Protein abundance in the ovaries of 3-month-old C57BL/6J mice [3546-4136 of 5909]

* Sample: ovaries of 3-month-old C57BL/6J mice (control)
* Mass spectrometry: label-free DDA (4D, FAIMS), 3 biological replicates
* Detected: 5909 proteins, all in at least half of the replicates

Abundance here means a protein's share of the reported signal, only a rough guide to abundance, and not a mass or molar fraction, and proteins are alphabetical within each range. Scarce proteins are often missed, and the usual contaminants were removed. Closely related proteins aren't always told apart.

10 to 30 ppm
Alpha-2-macroglobulin-like protein 1 (A2ml1); Aladin (Aaas); Mitochondrial potassium channel ATP-binding subunit (Abcb8); Multidrug resistance-associated protein 1 (Abcc1); 1-acylglycerol-3-phosphate O-acyltransferase ABHD5 (Abhd5); BRISC complex subunit Abraxas 2 (Abraxas2); Acyl-coenzyme A thioesterase 1 (Acot1); Acyl-coenzyme A thioesterase 8 (Acot8); Malonate--CoA ligase ACSF3, mitochondrial (Acsf3); N-acyl-aromatic-L-amino acid amidohydrolase (carboxylate-forming) (Acy3); Adhesion G protein-coupled receptor E5 (Adgre5); Hydroxyacid-oxoacid transhydrogenase, mitochondrial (Adhfe1); 1-acyl-sn-glycerol-3-phosphate acyltransferase alpha (Agpat1); CD166 antigen (Alcam); Dol-P-Glc:Glc(2)Man(9)GlcNAc(2)-PP-Dol alpha-1,2-glucosyltransferase (Alg10b); Angiopoietin-related protein 2 (Angptl2); Ankyrin repeat and MYND domain-containing protein 2 (Ankmy2); Anthrax toxin receptor 2 (Antxr2); Apolipoprotein C-III (Apoc3); Apolipoprotein M (Apom); Brefeldin A-inhibited guanine nucleotide-exchange protein 2 (Arfgef2); Rho GTPase-activating protein 25 (Arhgap25); Rho GTPase-activating protein 35 (Arhgap35); Rho GTPase-activating protein 5 (Arhgap5); ADP-ribosylation factor-like protein 2 (Arl2); Armadillo repeat-containing protein 8 (Armc8); Armadillo repeat-containing X-linked protein 3 (Armcx3); Homeobox protein ARX (Arx); Cyclic AMP-dependent transcription factor ATF-7 (Atf7).
Autophagy-related protein 16-1 (Atg16l1); Ubiquitin-like-conjugating enzyme ATG3 (Atg3); Autophagy protein 5 (Atg5); Phospholipid-transporting ATPase 11C (Atp11c); Sodium/potassium-transporting ATPase subunit alpha-2 (Atp1a2); V-type proton ATPase subunit G 1 (Atp6v1g1); Copper-transporting ATPase 1 (Atp7a); Probable phospholipid-transporting ATPase IIB (Atp9b); Beta-1,4-galactosyltransferase 1 (B4galt1); BAG family molecular chaperone regulator 5 (Bag5); B-cell receptor-associated protein 29 (Bcap29); Branched-chain alpha-ketoacid dehydrogenase kinase (Bckdk); B-cell CLL/lymphoma 7 protein family member C (Bcl7c); BMP-2-inducible protein kinase (Bmp2k); Biorientation of chromosomes in cell division protein 1-like 1 (Bod1l); Protein BRICK1 (Brk1); Complement C1q subcomponent subunit C (C1qc); Complement C2 (C2); C4b-binding protein (C4bpa); Carbonic anhydrase 14 (Ca14); Caspase-7 (Casp7); Caveolin-2 (Cav2); Carbonyl reductase [NADPH] 2 (Cbr2); Coiled-coil domain-containing protein 12 (Ccdc12); Coiled-coil domain-containing protein 124 (Ccdc124); Mitochondrial potassium channel (Ccdc51); Coiled-coil domain-containing protein 9 (Ccdc9); Cyclin-Y (Ccny); OX-2 membrane glycoprotein (Cd200).
H-2 class II histocompatibility antigen gamma chain (Cd74); Cyclin-dependent kinase 2 (Cdk2); Cyclin-dependent kinase 4 inhibitor C (Cdkn2c); Protein CDV3 (Cdv3); Centrosomal protein of 131 kDa (Cep131); Centrosomal protein of 170 kDa (Cep170); Mitochondrial intermembrane space import and assembly protein 40 (Chchd4); Chitinase domain-containing protein 1 (Chid1); Probable cytosolic iron-sulfur protein assembly protein CIAO1 (Ciao1); Cytosolic iron-sulfur assembly component 2B (Ciao2b); Protein capicua homolog (Cic); Calcium-activated chloride channel regulator 3A-1 (Clca3a1); CAP-Gly domain-containing linker protein 2 (Clip2); COX assembly mitochondrial protein 2 homolog (Cmc2); CCR4-NOT transcription complex subunit 10 (Cnot10); CCR4-NOT transcription complex subunit 2 (Cnot2); Cytochrome c oxidase assembly factor 3 homolog, mitochondrial (Coa3); Conserved oligomeric Golgi complex subunit 4 (Cog4); Collagen alpha-1(III) chain (Col3a1); Procollagen galactosyltransferase 2 (Colgalt2); COMM domain-containing protein 10 (Commd10); COMM domain-containing protein 3 (Commd3); COMM domain-containing protein 4 (Commd4); COMM domain-containing protein 5 (Commd5); COMM domain-containing protein 8 (Commd8); E3 ubiquitin-protein ligase COP1 (Cop1); Atypical kinase COQ8B, mitochondrial (Coq8b); Cytochrome c oxidase assembly protein COX20, mitochondrial (Cox20); Cytochrome c oxidase subunit 7A2-like, mitochondrial (Cox7a2l).
Carboxypeptidase M (Cpm); Carnitine O-acetyltransferase (Crat); Histone lysine acetyltransferase CREBBP (Crebbp); Cytokine receptor-like factor 3 (Crlf3); Rootletin (Crocc); C-reactive protein (Crp); Quinone oxidoreductase-like protein 1 (Cryzl1); Casein kinase I isoform delta (Csnk1d); Cleavage stimulation factor subunit 2 tau variant (Cstf2t); Alpha-catulin (Ctnnal1); Pro-cathepsin H (Ctsh); Protein CutA (Cuta); Copper homeostasis protein cutC homolog (Cutc); Homeobox protein cut-like 1 (Cux1); Spliceosome-associated protein CWC15 homolog (Cwc15); Cytochrome P450 2D11 (Cyp2d11); Uncharacterized protein C6orf47 homolog (D17h6s53e); Diacylglycerol lipase-beta (Daglb); DDB1- and CUL4-associated factor 1 (Dcaf1); Dynactin subunit 5 (Dctn5); DENN domain-containing protein 10 (Dennd10); Density-regulated protein (Denr); DNA fragmentation factor subunit alpha (Dffa); D-glutamate cyclase, mitochondrial (Dglucy); Short-chain dehydrogenase/reductase 3 (Dhrs3); Dimethyladenosine transferase (Dimt1); Disks large-associated protein 4 (Dlgap4); ATP synthase subunit s, mitochondrial (Dmac2l); DnaJ homolog subfamily C member 25 (Dnajc25).
DnaJ homolog subfamily C member 5 (Dnajc5); DNA (cytosine-5)-methyltransferase 3A (Dnmt3a); 5-hydroxymethyl-dUMP N-hydrolase (Dnph1); Dedicator of cytokinesis protein 2 (Dock2); Dipeptidyl peptidase 9 (Dpp9); Protein C-mannosyl-transferase DPY19L1 (Dpy19l1); Dihydropyrimidinase-related protein 5 (Dpysl5); Protein Dr1 (Dr1); D-aminoacyl-tRNA deacylase 1 (Dtd1); Dystrobrevin beta (Dtnb); Dual specificity protein phosphatase 3 (Dusp3); ER degradation-enhancing alpha-mannosidase-like protein 3 (Edem3); Endothelial differentiation-related factor 1 (Edf1); Elongation factor 1-alpha 2 (Eef1a2); EH domain-binding protein 1-like protein 1 (Ehbp1l1); Etoposide-induced protein 2.4 (Ei24); Translation initiation factor eIF2B subunit alpha (Eif2b1); Translation initiation factor eIF2B subunit delta (Eif2b4); Translation initiation factor eIF2B subunit epsilon (Eif2b5); Eukaryotic translation initiation factor 2D (Eif2d); EARP and GARP complex-interacting protein 1 (Eipr1); Engulfment and cell motility protein 2 (Elmo2); Elongin-A (Eloa); Very long chain fatty acid elongase 5 (Elovl5); Embigin (Emb); ER membrane protein complex subunit 3 (Emc3); Ribosomal RNA small subunit methyltransferase NEP1 (Emg1); Cytosolic endo-beta-N-acetylglucosaminidase (Engase); Ectonucleoside triphosphate diphosphohydrolase 2 (Entpd2).
EGF domain-specific O-linked N-acetylglucosamine transferase (Eogt); Band 4.1-like protein 5 (Epb41l5); Epsin-1 (Epn1); Ergosterol biosynthetic protein 28 homolog (Erg28); Endoplasmic reticulum-Golgi intermediate compartment protein 2 (Ergic2); Ena/VASP-like protein (Evl); Exosome complex component RRP4 (Exosc2); Exosome complex component RRP41 (Exosc4); Exosome complex component RRP46 (Exosc5); Coagulation factor X (F10); Oxaloacetate tautomerase FAHD1, mitochondrial (Fahd1); Constitutive coactivator of PPAR-gamma-like protein 2 (Fam120c); Soluble lamin-associated protein of 75 kDa (Fam169a); Protein FAM32A (Fam32a); Protein FAM98A (Fam98a); Fibulin-2 (Fbln2); F-box/LRR-repeat protein 17 (Fbxl17); F-box only protein 6 (Fbxo6); F-box/WD repeat-containing protein 8 (Fbxw8); Tyrosine-protein kinase Fer (Fer); Bis(5'-adenosyl)-triphosphatase (Fhit); Flavin-containing monooxygenase 1 (Fmo1); Dimethylaniline monooxygenase [N-oxide-forming] 2 (Fmo2); Formin-binding protein 1-like (Fnbp1l); Fibronectin type-III domain-containing protein 3A (Fndc3a); Protein farnesyltransferase subunit beta (Fntb); Forkhead box protein P1 (Foxp1); Tissue alpha-L-fucosidase (Fuca1); Tyrosine-protein kinase Fyn (Fyn).
Frizzled-7 (Fzd7); UDP-glucose 4-epimerase (Gale); N-acetylgalactosamine-6-sulfatase (Galns); Transcription factor GATA-4 (Gata4); Transcriptional repressor p66 alpha (Gatad2a); Lysosomal acid glucosylceramidase (Gba1); Glycerophosphodiester phosphodiesterase 1 (Gde1); FAD-linked sulfhydryl oxidase ALR (Gfer); Gamma-glutamyl hydrolase (Ggh); GRB10-interacting GYF protein 2 (Gigyf2); PDZ domain-containing protein GIPC1 (Gipc1); Glutaredoxin-related protein 5, mitochondrial (Glrx5); Guanine nucleotide-binding protein subunit beta-4 (Gnb4); Guanine nucleotide-binding protein G(I)/G(S)/G(O) subunit gamma-2 (Gng2); Golgin subfamily A member 5 (Golga5); Golgin subfamily A member 7 (Golga7); Golgi integral membrane protein 4 (Golim4); Golgi SNAP receptor complex member 1 (Gosr1); GPALPP motifs-containing protein 1 (Gpalpp1); G-patch domain and KOW motifs-containing protein (Gpkow); Transmembrane glycoprotein NMB (Gpnmb); GRIP1-associated protein 1 (Gripap1); Beta-adrenergic receptor kinase 1 (Grk2); Progranulin (Grn); Glutamate-rich WD repeat-containing protein 1 (Grwd1); Glycogen synthase kinase-3 alpha (Gsk3a); Glutathione S-transferase A1 (Gsta1); Glutathione S-transferase Mu 4 (Gstm4); Glutathione S-transferase theta-3 (Gstt3).
General transcription factor IIE subunit 2 (Gtf2e2); General transcription factor 3C polypeptide 2 (Gtf3c2); Histone H2AX (H2ax); 2-hydroxyacyl-CoA lyase 1 (Hacl1); 2-Hydroxyacid oxidase 2 (Hao2); HCLS1-associated protein X-1 (Hax1); Hemoglobin subunit beta-2 (Hbb-b2); HBS1-like protein (Hbs1l); Histone deacetylase 5 (Hdac5); HEAT repeat-containing protein 3 (Heatr3); HEAT repeat-containing protein 5B (Heatr5b); Protein HEG homolog 1 (Heg1); Protein Hikeshi (Hikeshi); Huntingtin-interacting protein 1-related protein (Hip1r); Homeobox protein Hox-B8 (Hoxb8); HCLS1-binding protein 3 (Hs1bp3); Heparan sulfate 2-O-sulfotransferase 1 (Hs2st1); Iron-sulfur cluster co-chaperone protein HscB (Hscb); Inactive hydroxysteroid dehydrogenase-like protein 1 (Hsdl1); Intercellular adhesion molecule 2 (Icam2); Gamma-interferon-inducible lysosomal thiol reductase (Ifi30); Interferon-induced 35 kDa protein homolog (Ifi35); Intraflagellar transport protein 74 homolog (Ift74); Interferon-inducible GTPase 1 (Iigp1); Interleukin-1 receptor accessory protein (Il1rap); Indolethylamine N-methyltransferase (Inmt); Inositol polyphosphate-4-phosphatase type I A (Inpp4a); Type II inositol 1,4,5-trisphosphate 5-phosphatase (Inpp5b); Insulin receptor (Insr).
Integrator complex subunit 14 (Ints14); Integrin alpha-7 (Itga7); Integrin alpha-M (Itgam); Inter-alpha-trypsin inhibitor heavy chain H3 (Itih3); E3 ubiquitin-protein ligase KCMF1 (Kcmf1); Lysine-specific demethylase 5C (Kdm5c); Kinesin-like protein KIF3B (Kif3b); Kinesin-associated protein 3 (Kifap3); KIF-binding protein (Kifbp); Serine beta-lactamase-like protein LACTB, mitochondrial (Lactb); Ribosomal biogenesis protein LAS1L (Las1l); Lipid droplet-associated hydrolase (Ldah); RNA polymerase-associated protein LEO1 (Leo1); Phospholysine phosphohistidine inorganic pyrophosphate phosphatase (Lhpp); LIX1-like protein (Lix1l); Lon protease homolog 2, peroxisomal (Lonp2); Lysophosphatidylcholine acyltransferase 2 (Lpcat2); Leucine-rich repeat neuronal protein 1 (Lrrn1); Protein LSM14 homolog A (Lsm14a); Latexin (Lxn); Lysozyme C-1 (Lyz1); Leucine zipper transcription factor-like protein 1 (Lztfl1); Membrane-associated guanylate kinase, WW and PDZ domain-containing protein 1 (Magi1); Mannosyl-oligosaccharide 1,2-alpha-mannosidase IB (Man1a2); Endoplasmic reticulum mannosyl-oligosaccharide 1,2-alpha-mannosidase (Man1b1); Mitogen-activated protein kinase kinase kinase 5 (Map3k5); Serine/threonine-protein kinase MARK2 (Mark2); Mitochondrial antiviral-signaling protein (Mavs); Myc-associated zinc finger protein (Maz).
Mannose-binding protein A (Mbl1); Acyl-coenzyme A thioesterase MBLAC2 (Mblac2); Malonyl-CoA-acyl carrier protein transacylase, mitochondrial (Mcat); Methylmalonyl-CoA epimerase, mitochondrial (Mcee); Multiple coagulation factor deficiency protein 2 homolog (Mcfd2); Mitochondrial calcium uniporter regulator 1 (Mcur1); Magnesium-dependent phosphatase 1 (Mdp1); Chromatin modification-related protein MEAF6 (Meaf6); Mediator of RNA polymerase II transcription subunit 23 (Med23); Multiple epidermal growth factor-like domains protein 6 (Megf6); 7SK snRNA methylphosphate capping enzyme (Mepce); RNA N(6)-adenosine-methyltransferase METTL16 (Mettl16); Mitofusin-2 (Mfn2); Methylated-DNA--protein-cysteine methyltransferase (Mgmt); MICOS complex subunit MIC13 (Micos13); Calcium uptake protein 2, mitochondrial (Micu2); Proliferation marker protein Ki-67 (Mki67); Malonyl-CoA decarboxylase, mitochondrial (Mlycd); Corrinoid adenosyltransferase MMAB (Mmab); Motile sperm domain-containing protein 2 (Mospd2); Multiple PDZ domain protein (Mpdz); U3 small nucleolar ribonucleoprotein protein MPP10 (Mphosph10); Double-strand break repair protein MRE11 (Mre11); Large ribosomal subunit protein uL11m (Mrpl11); Large ribosomal subunit protein uL22m (Mrpl22); Large ribosomal subunit protein uL24m (Mrpl24); Large ribosomal subunit protein uL3m (Mrpl3); Large ribosomal subunit protein bL9m (Mrpl9); Small ribosomal subunit protein mS23 (Mrps23).
Small ribosomal subunit protein mS26 (Mrps26); Small ribosomal subunit protein bS1m (Mrps28); Large ribosomal subunit protein mL65 (Mrps30); Small ribosomal subunit protein mS31 (Mrps31); Small ribosomal subunit protein mS35 (Mrps35); Translation initiation factor IF-2, mitochondrial (Mtif2); NADH-ubiquinone oxidoreductase chain 5 (Mtnd5); Poly(A) RNA polymerase, mitochondrial (Mtpap); Methionine synthase (Mtr); Mitochondrial transcription rescue factor 1 (Mtres1); Diphosphomevalonate decarboxylase (Mvd); Myosin-14 (Myh14); N-alpha-acetyltransferase 16, NatA auxiliary subunit (Naa16); Nibrin (Nbn); Condensin complex subunit 2 (Ncaph); Nck-associated protein 1-like (Nckap1l); Nuclear receptor coactivator 1 (Ncoa1); Protein arginine methyltransferase NDUFAF7, mitochondrial (Ndufaf7); Negative elongation factor A (Nelfa); Negative elongation factor E (Nelfe); Nuclear envelope integral membrane protein 1 (Nemp1); Neogenin (Neo1); Nuclear factor 1 C-type (Nfic); NACHT, LRR and PYD domains-containing protein 4F (Nlrp4f); RNA-binding protein NOB1 (Nob1); Nucleolar complex protein 2 homolog (Noc2l); Nucleolar protein 11 (Nol11); Nucleolar protein 6 (Nol6); Nucleolar protein 8 (Nol8).
Polynucleotide 5'-hydroxyl-kinase NOL9 (Nol9); Nucleolar protein 16 (Nop16); 28S rRNA (cytosine-C(5))-methyltransferase (Nop2); Nucleolar protein 9 (Nop9); NPC intracellular cholesterol transporter 1 (Npc1); Nucleoplasmin-2 (Npm2); NAD(P)H dehydrogenase [quinone] 1 (Nqo1); Nuclear respiratory factor 1 (Nrf1); N-terminal Xaa-Pro-Lys N-methyltransferase 1 (Ntmt1); Peroxisomal coenzyme A diphosphatase NUDT7 (Nudt7); FMR1-interacting protein NUFIP2 (Nufip2); Nucleoredoxin (Nxn); Protein odr-4 homolog (Odr4); Alpha-1-acid glycoprotein 1 (Orm1); Oxidation resistance protein 1 (Oxr1); Ig kappa chain V-V region L6 (P01638); Ig kappa chain V-III region PC 3741/TEPC 111 (P01660); Ig heavy chain V region 102 (P01750); Ig kappa chain V-III region 50S10.1 (P03977); Proton-activated chloride channel (Pacc1); RNA polymerase II-associated factor 1 homolog (Paf1); 4'-phosphopantetheine phosphatase (Pank4); Partitioning defective 3 homolog (Pard3); Presenilin-associated rhomboid-like protein, mitochondrial (Parl); Protein mono-ADP-ribosyltransferase PARP9 (Parp9); PCNA-interacting partner (Parpbp); Pterin-4-alpha-carbinolamine dehydratase (Pcbd1); PCI domain-containing protein 2 (Pcid2); Protein-L-isoaspartate O-methyltransferase domain-containing protein 2 (Pcmtd2).
PEST proteolytic signal-containing nuclear protein (Pcnp); Procollagen C-endopeptidase enhancer 1 (Pcolce); Phosducin-like protein (Pdcl); cGMP-specific 3',5'-cyclic phosphodiesterase (Pde5a); Peptide deformylase, mitochondrial (Pdf); Protein-glucosylgalactosylhydroxylysine glucosidase (Pgghg); Geranylgeranyl transferase type-1 subunit beta (Pggt1b); CDP-diacylglycerol--glycerol-3-phosphate 3-phosphatidyltransferase, mitochondrial (Pgs1); Phosphorylated adapter RNA export protein (Phax); Pleckstrin homology-like domain family B member 1 (Phldb1); GPI-anchor transamidase component PIGU (Pigu); Phosphatidylinositol 3-kinase catalytic subunit type 3 (Pik3c3); Phosphatidylinositol 3-kinase regulatory subunit alpha (Pik3r1); Peptidyl-prolyl cis-trans isomerase NIMA-interacting 4 (Pin4); Phosphatidylserine decarboxylase proenzyme, mitochondrial (Pisd); Homeobox protein PKNOX2 (Pknox2); Perilipin-5 (Plin5); Phospholipid scramblase 1 (Plscr1); Plexin-A4 (Plxna4); Phosphomevalonate kinase (Pmvk); Patatin-like phospholipase domain-containing protein 7 (Pnpla7); DNA-directed RNA polymerases I and III subunit RPAC1 (Polr1c); DNA-directed RNA polymerase II subunit RPB7 (Polr2g); Peptidyl-prolyl cis-trans isomerase G (Ppig); E3 ubiquitin-protein ligase PPP1R11 (Ppp1r11); Protein phosphatase 1 regulatory subunit 14A (Ppp1r14a); Serine/threonine-protein phosphatase 2A 65 kDa regulatory subunit A beta isoform (Ppp2r1b); Serine/threonine-protein phosphatase 6 regulatory subunit 1 (Ppp6r1); PRA1 family protein 2 (Praf2).
5'-AMP-activated protein kinase subunit beta-1 (Prkab1); DNA-dependent protein kinase catalytic subunit (Prkdc); Protein arginine N-methyltransferase 3 (Prmt3); Prolyl-tRNA synthetase associated domain-containing protein 1 (Prorsd1); Phosphoribosyl pyrophosphate synthase-associated protein 1 (Prpsap1); Protein PRRC1 (Prrc1); 26S proteasome non-ATPase regulatory subunit 10 (Psmd10); PSME3-interacting protein (Psme3ip1); N-acetyltaurine hydrolase (Pter); Protein-tyrosine kinase 2-beta (Ptk2b); Pumilio homolog 2 (Pum2); tRNA pseudouridine synthase Pus10 (Pus10); Periodic tryptophan protein 2 homolog (Pwp2); Apoptosis-associated speck-like protein containing a CARD (Pycard); Uncharacterized protein C1orf50 homolog (Q5EBG8); Uncharacterized protein FLJ45252 homolog (Q6PIU9); Queuine tRNA-ribosyltransferase accessory subunit 2 (Qtrt2); Ras-related protein Rab-22A (Rab22a); Ras-related protein Rab-4B (Rab4b); Prenylated Rab acceptor protein 1 (Rabac1); Guanine nucleotide exchange factor MSS4 (Rabif); Ras-related protein Rap-2c (Rap2c); Probable arginine--tRNA ligase, mitochondrial (Rars2); RNA-binding protein 12B-A (Rbm12b1); Putative RNA-binding protein 15B (Rbm15b); RNA-binding protein 28 (Rbm28); RNA-binding protein 5 (Rbm5); RNA-binding protein 7 (Rbm7); RNA-binding motif, single-stranded-interacting protein 3 (Rbms3).
RNA-binding protein with multiple splicing 2 (Rbpms2); REST corepressor 3 (Rcor3); Reversion-inducing cysteine-rich protein with Kazal motifs (Reck); Receptor expression-enhancing protein 3 (Reep3); RNA exonuclease 4 (Rexo4); Replication factor C subunit 1 (Rfc1); Replication factor C subunit 3 (Rfc3); Riboflavin kinase (Rfk); Regulator of G-protein signaling 10 (Rgs10); Chaperone Ric-8A (Ric8a); Ribosomal oxygenase 1 (Riox1); Ribosomal oxygenase 2 (Riox2); Ribonuclease T2-A (Rnaset2a); RING finger protein 214 (Rnf214); E3 ubiquitin-protein ligase RNF25 (Rnf25); RING-box protein 2 (Rnf7); mRNA-capping enzyme (Rngtt); Tyrosine-protein kinase transmembrane receptor ROR2 (Ror2); RNA polymerase II-associated protein 3 (Rpap3); Ribosome production factor 2 homolog (Rpf2); Ribonuclease P protein subunit p25 (Rpp25); Small ribosomal subunit protein eS24 (Rps24); Small ribosomal subunit protein eS27-like (Rps27l); Ribosomal protein S6 kinase beta-1 (Rps6kb1); Ribosomal RNA processing protein 1 homolog A (Rrp1); Ribosomal RNA processing protein 1 homolog B (Rrp1b); Ribosome biogenesis regulatory protein homolog (Rrs1); Runt-related transcription factor 2 (Runx2); RWD domain-containing protein 1 (Rwdd1).
Serum amyloid A-4 protein (Saa4); Protein SAAL1 (Saal1); Small COPII coat GTPase SAR1A (Sar1a); Stabilizer of axonemal microtubules 2 (Saxo2); SR-related and CTD-associated factor 4 (Scaf4); Secretory carrier-associated membrane protein 1 (Scamp1); SCY1-like protein 2 (Scyl2); Stromal cell-derived factor 2 (Sdf2); Epimerase family protein SDR39U1 (Sdr39u1); Selenoprotein H (Selenoh); Selenoprotein M (Selenom); Selenoprotein P (Selenop); Semaphorin-7A (Sema7a); Selenide, water dikinase 2 (Sephs2); Septin-6 (Septin6); Serine incorporator 3 (Serinc3); Serine protease inhibitor A3N (Serpina3n); Histone-lysine N-methyltransferase SETD1A (Setd1a); Histone-lysine N-methyltransferase SETD2 (Setd2); Actin-histidine N-methyltransferase (Setd3); Secreted frizzled-related sequence protein 4 (Sfrp4); Splicing factor, suppressor of white-apricot homolog (Sfswap); SH3 and multiple ankyrin repeat domains protein 3 (Shank3); Serine/threonine-protein kinase SIK3 (Sik3); Sickle tail protein (Skt); Solute carrier family 12 member 2 (Slc12a2); Solute carrier family 12 member 4 (Slc12a4); Solute carrier family 25 member 36 (Slc25a36); Solute carrier family 25 member 45 (Slc25a45).
Equilibrative nucleoside transporter 1 (Slc29a1); Proton-coupled zinc antiporter SLC30A9, mitochondrial (Slc30a9); Adenosine 3'-phospho 5'-phosphosulfate transporter 1 (Slc35b2); Solute carrier family 35 member F6 (Slc35f6); Choline transporter-like protein 1 (Slc44a1); Ribosome biogenesis protein SLX9 homolog (Slx9); Mothers against decapentaplegic homolog 1 (Smad1); Mothers against decapentaplegic homolog 2 (Smad2); Stromal membrane-associated protein 2 (Smap2); Cyclic GMP-AMP phosphodiesterase SMPDL3A (Smpdl3a); Spermine synthase (Sms); Single-strand selective monofunctional uracil DNA glycosylase (Smug1); Histone-lysine N-methyltransferase SMYD3 (Smyd3); Sorting nexin-17 (Snx17); Ankyrin repeat domain-containing protein SOWAHC (Sowahc); Sperm-associated antigen 1 (Spag1); Spartin (Spart); Mitochondrial inner membrane m-AAA protease component paraplegin (Spg7); SPRY domain-containing protein 4 (Spryd4); Squalene monooxygenase (Sqle); Sterol regulatory element-binding protein 2 (Srebf2); Signal recognition particle 14 kDa protein (Srp14); SRSF protein kinase 1 (Srpk1); SRSF protein kinase 2 (Srpk2); Signal transducer and activator of transcription 2 (Stat2); Striatin-interacting protein 1 (Strip1); Striatin-4 (Strn4); Syntaxin-5 (Stx5); Syntaxin-8 (Stx8).
Transcription elongation factor SPT4-A (Supt4h1a); Synaptojanin-1 (Synj1); Synaptojanin-2-binding protein (Synj2bp); Synergin gamma (Synrg); Translational activator of cytochrome c oxidase 1 (Taco1); Protein TANC1 (Tanc1); Tax1-binding protein 3 (Tax1bp3); TBC1 domain family member 13 (Tbc1d13); TBC1 domain family member 5 (Tbc1d5); TBC1 domain family member 8B (Tbc1d8b); Tubulin-specific chaperone C (Tbcc); Serine/threonine-protein kinase TBK1 (Tbk1); Transducin beta-like protein 3 (Tbl3); FAST kinase domain-containing protein 4 (Tbrg4); Thromboxane-A synthase (Tbxas1); Transcobalamin-2 (Tcn2); Treacle protein (Tcof1); Transcriptional enhancer factor TEF-1 (Tead1); Telomeric repeat-binding factor 2-interacting protein 1 (Terf2ip); Testis-expressed protein 264 homolog (Tex264); Trans-Golgi network integral membrane protein 1 (Tgoln1); Threonine synthase-like 2 (Thnsl2); Thiamine-triphosphatase (Thtpa); Mitochondrial import inner membrane translocase subunit Tim29 (Timm29); Mitochondrial import inner membrane translocase subunit Tim8 A (Timm8a1); Mitochondrial import inner membrane translocase subunit Tim8 B (Timm8b); Complex I assembly factor TIMMDC1, mitochondrial (Timmdc1); Thymidine kinase 2, mitochondrial (Tk2); Transducin-like enhancer protein 1 (Tle1).
Transmembrane 9 superfamily member 1 (Tm9sf1); Transmembrane protein 106B (Tmem106b); Transmembrane protein 119 (Tmem119); Transmembrane protein 254 (Tmem254); Transmembrane protein 263 (Tmem263); Cell cycle control protein 50A (Tmem30a); Thymosin beta-10 (Tmsb10); Protein O-mannosyl-transferase TMTC3 (Tmtc3); Transportin-2 (Tnpo2); Target of EGR1 protein 1 (Toe1); DNA topoisomerase 2-binding protein 1 (Topbp1); Torsin-2A (Tor2a); Thiopurine S-methyltransferase (Tpmt); Trafficking protein particle complex subunit 13 (Trappc13); Trafficking protein particle complex subunit 2-like protein (Trappc2l); E3 ubiquitin-protein ligase TRIM47 (Trim47); tRNA (adenine(58)-N(1))-methyltransferase catalytic subunit TRMT61A (Trmt61a); Tumor protein p53-inducible protein 11 (Trp53i11); Tetraspanin-6 (Tspan6); Tetratricopeptide repeat protein 1 (Ttc1); Tetratricopeptide repeat protein 7B (Ttc7b); Thioredoxin-interacting protein (Txnip); Thioredoxin-like protein 4A (Txnl4a); Thymidylate synthase (Tyms); S-adenosyl-L-methionine-dependent tRNA 4-demethylwyosine synthase TYW1 (Tyw1); Ubiquitin-conjugating enzyme E2 A (Ube2a); Ubiquitin-conjugating enzyme E2 E2 (Ube2e2); NEDD8-conjugating enzyme UBE2F (Ube2f); Ubiquitin-conjugating enzyme E2 G2 (Ube2g2).
Upstream-binding protein 1 (Ubp1); E3 ubiquitin-protein ligase UBR1 (Ubr1); Putative E3 ubiquitin-protein ligase UBR7 (Ubr7); UBX domain-containing protein 6 (Ubxn6); Uridine-cytidine kinase-like 1 (Uckl1); Ufm1-specific protease 2 (Ufsp2); Protein unc-119 homolog A (Unc119); Regulator of nonsense transcripts 2 (Upf2); Ubiquitin carboxyl-terminal hydrolase 25 (Usp25); U3 small nucleolar RNA-associated protein 14 homolog A (Utp14a); U3 small nucleolar RNA-associated protein 4 homolog (Utp4); U3 small nucleolar RNA-associated protein 6 homolog (Utp6); UV radiation resistance-associated protein (Uvrag); Vacuolar protein sorting-associated protein 33B (Vps33b); Vacuolar protein sorting-associated protein 52 homolog (Vps52); von Willebrand factor A domain-containing protein 1 (Vwa1); von Willebrand factor (Vwf); WASH complex subunit 1 (Washc1); tRNA (guanine-N(7)-)-methyltransferase non-catalytic subunit WDR4 (Wdr4); WD repeat domain phosphoinositide-interacting protein 3 (Wdr45b); tRNA (34-2'-O)-methyltransferase regulator WDR6 (Wdr6); Methylosome protein WDR77 (Wdr77); WD repeat domain phosphoinositide-interacting protein 1 (Wipi1); WD repeat domain phosphoinositide-interacting protein 2 (Wipi2); Protein Wnt-2b (Wnt2b); ATPase WRNIP1 (Wrnip1); Xaa-Pro aminopeptidase 3 (Xpnpep3); Protein YIPF4 (Yipf4); YTH domain-containing protein 1 (Ythdc1).
Zinc finger CCCH domain-containing protein 13 (Zc3h13); Zinc finger CCCH domain-containing protein 4 (Zc3h4); Protein zer-1 homolog (Zer1); E3 ubiquitin-protein ligase ZFP91 (Zfp91); Zinc fingers and homeoboxes protein 1 (Zhx1); Zinc finger MYM-type protein 3 (Zmym3); Zinc finger MYM-type protein 4 (Zmym4); Zinc finger protein 148 (Znf148); Zinc finger protein 24 (Znf24); Zinc finger protein 804A (Znf804a); Centromere/kinetochore protein zw10 homolog (Zw10).